# Chenodeoxycholic acid

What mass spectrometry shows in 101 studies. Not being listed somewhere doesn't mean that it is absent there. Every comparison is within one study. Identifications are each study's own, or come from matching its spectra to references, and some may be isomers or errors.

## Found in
* blood plasma (Homo sapiens): 16 studies
* blood serum (Homo sapiens): 13 studies
* feces (Homo sapiens): 8 studies
* feces (Mus musculus): 6 studies
* liver (Mus musculus): 5 studies
* blood plasma (Mus musculus): 5 studies
* blood serum (Mus musculus): 4 studies
* small intestine contents (Mus musculus): 3 studies
* cecal contents (Mus musculus): 3 studies
* blood plasma (Rattus norvegicus): 3 studies
* feces (microbial community with Homo sapiens): 3 studies
* urine (Homo sapiens): 2 studies
* cerebrospinal fluid (Homo sapiens): 2 studies
* cerebrospinal fluid (Mus musculus): 2 studies
* right ventricle (Rattus norvegicus): 2 studies
* blood serum (Bos taurus): 1 study
* feces (Callithrix jacchus): 1 study
* blood serum (Canis lupus familiaris): 1 study
* feces (Felis catus): 1 study
* duodenum (Homo sapiens with microbial community): 1 study
* jejunum (Homo sapiens with microbial community): 1 study
* liver (Homo sapiens): 1 study
* small intestine lumen (Homo sapiens): 1 study
* blood (Homo sapiens): 1 study
* thyroid (Homo sapiens): 1 study
* amniotic fluid (Homo sapiens): 1 study
* hepatic portal vein serum (Macaca fascicularis): 1 study
* blood plasma (Macaca mulatta): 1 study
* lung (Macaca mulatta): 1 study
* trachea (Macaca mulatta): 1 study
* gut contents (Mus musculus): 1 study
* cecal contents (Mus musculus with Clostridioides difficile): 1 study
* blood plasma (Mus musculus with Plasmodium chabaudi): 1 study
* kidney (Mus musculus): 1 study
* cecum (Mus musculus with Escherichia coli): 1 study
* cecum (Mus musculus): 1 study
* heart (Mus musculus): 1 study
* colon contents (Mus musculus): 1 study
* cecal contents (Mus musculus with Lactiplantibacillus plantarum): 1 study
* proximal small intestine contents (Mus musculus): 1 study
* mid small intestine contents (Mus musculus): 1 study
* distal small intestine contents (Mus musculus): 1 study
* intestine (Mus musculus): 1 study
* colon (Mus musculus): 1 study
* cecum (Rattus norvegicus): 1 study
* blood serum (Rattus norvegicus): 1 study
* gastrocnemius muscle (Rattus norvegicus): 1 study
* liver (Rattus norvegicus): 1 study
* brown adipose tissue (Rattus norvegicus): 1 study
* white adipose tissue (Rattus norvegicus): 1 study
* kidney (Rattus norvegicus): 1 study
* heart (Rattus norvegicus): 1 study
* cerebral cortex (Rattus norvegicus): 1 study
* feces (Sus scrofa): 1 study
* cultured cells (Trypanosoma brucei brucei): 1 study
* feces (microbial community with Mus musculus): 1 study
* stool culture (microbial community): 1 study

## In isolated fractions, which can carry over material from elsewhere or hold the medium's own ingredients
* HEC-1-A cells, culture medium (Streptococcus pyogenes with Homo sapiens): 1 study

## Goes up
* blood plasma of male intestine-specific Fgf15 knockout mice on a high-fat diet vs blood plasma of male control mice on a high-fat diet | intestinal Fgf15 knockout vs control, both after vertical sleeve gastrectomy | 4.4x (n=5)
* cecal contents of C57BL/6J mice | high-fat diet (placebo water) vs chow diet | 4.7x (n=3)
* cecum content of 12-week-old mice | simplified microbiota colonization vs germ-free | quantified only in simplified microbiota (n=8)
* cecum content of 12-week-old mice | SPF microbiota colonization vs germ-free | quantified only in SPF microbiota (n=7)
* brain cortex of rats | 10 mg/kg ZL006 vs vehicle, in the post-stroke depression model | 2.2x (n=6)
* human stool samples | Crohn's disease vs non-IBD controls | 4.8x (n=56)
* feces of weaned piglets | day 6 vs day -1 in sham-dosed controls | 3.9x (n=4)
* feces of gnotobiotic Il10-deficient mice colonized with defined bacterial strains | GUT-103 therapy after EER colonization vs EER alone | 14x (n=8)
* feces of gnotobiotic Il10-deficient mice colonized with defined bacterial strains | GUT-103 prevention before EER colonization vs EER alone | 21x (n=7)
* feces of infants and young children | age 2 months vs birth | 3.7x (n=40)
* feces of infants and young children | age 6 months vs birth | 5.1x (n=40)
* feces of infants and young children | age 24 months vs birth | 5.4x (n=40)
* feces of female C57BL/6 mice | 2% cholestyramine diet vs control diet, day 14 | 42x (n=6)
* feces of female C57BL/6 mice | 2% cholestyramine diet vs control diet, day 21 | 11x (n=6)
* feces of female C57BL/6 mice | 2% cholestyramine diet vs control diet, day 28 | 26x (n=6)
* liver of adult mice with AAV-mediated hepatocyte Cox10 deletion or floxed controls | Cox10 knockout vs Cox10 floxed control | 31x (n=5)

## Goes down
* blood plasma of healthy adult volunteers | day 9 (after antibiotics and bowel purge) vs baseline, on omnivore diet | 14x (n=10)
* blood plasma of healthy adult volunteers | day 9 (after antibiotics and bowel purge) vs baseline, on enteral nutrition diet | 16x (n=10)
* blood plasma of healthy adult volunteers | day 9 (after antibiotics and bowel purge) vs baseline, on vegan diet | 7.9x (n=10)
* blood plasma of healthy adult volunteers | enteral nutrition diet vs omnivore diet, day 5 | 6.5x (n=9)
* serum of adult people | ulcerative colitis vs non-IBD controls | 2.9x (n=20)
* blood serum of male Wistar rats | antibiotic cocktail vs no antibiotics, in lean rats | 17x (n=5)
* serum of male student race walkers | immediately after race walking vs before exercise | 2.6x (n=19)
* serum of male student race-walking athletes | immediately after race walk vs before race walk | 2.3x (n=19)
* serum of adults with cholelithiasis vs serum of adults | cholelithiasis with Liver-Gallbladder Damp-Heat syndrome vs healthy | 4.8x (n=28)
* cecal contents of 129S1/SvImJ mice | metronidazole vs placebo, both on high-fat diet | 63x (n=4)
* cecal contents of 129S1/SvImJ mice | vancomycin vs placebo, both on high-fat diet | 79x (n=4)
* cecal contents of 129S6/SvEvTac mice | metronidazole vs placebo, both on high-fat diet | 8.1x (n=4)
* cecal contents of 129S6/SvEvTac mice | vancomycin vs placebo, both on high-fat diet | 42x (n=4); this study has 2 more such comparisons
* luminal contents of the cecum of C57BL/6 mice | amoxicillin vs vehicle | 3.9x (n=6)
* cecum of male Wistar rats | antibiotic cocktail vs no antibiotics, in diet-induced obesity | 190x (n=6)
* cecum of male Wistar rats | antibiotic cocktail vs no antibiotics, after RYGB | 25x (n=9)
* brain cortex of rats | post-stroke depression model vs sham operation | 2.1x (n=6)
* luminal contents of the colon of C57BL/6 mice | amoxicillin vs vehicle | 6.9x (n=5)
* luminal contents of the distal small intestine of C57BL/6 mice | amoxicillin vs vehicle | 15x (n=6)
* feces of mice | germ-free vs conventionally raised, both treated with water | 60x (n=4)
* feces of healthy adult humans | centenarians vs young adults (21-55 years) | 6.4x (n=48)
* feces of healthy adult humans | centenarians vs elderly (85-89 years) | 2.2x (n=108)
* feces of female C57BL/6J mice bearing subcutaneous tumors | high-cellulose purified diet with 8% inulin vs low-fiber purified diet, both with anti-PD-1 | 2.4x (n=6)
* ileum contents of mice | cefoperazone vs vehicle | 9.4x (n=5)
* jejunum contents of mice | cefoperazone vs vehicle | 13x (n=5)
* luminal contents of the mid small intestine of C57BL/6 mice | amoxicillin vs vehicle | 10x (n=6)
* luminal contents of the proximal small intestine of C57BL/6 mice | amoxicillin vs vehicle | 16x (n=6)
* small intestinal contents of adult female C57BL/6 mice | amoxicillin vs untreated, both on standard chow | 17x (n=12)
* small intestinal contents of adult female C57BL/6 mice | cholic acid supplemented chow vs standard chow, no antibiotic | 4.2x (n=12)
* luminal contents of the stomach of C57BL/6 mice | amoxicillin vs vehicle | 3.3x (n=6)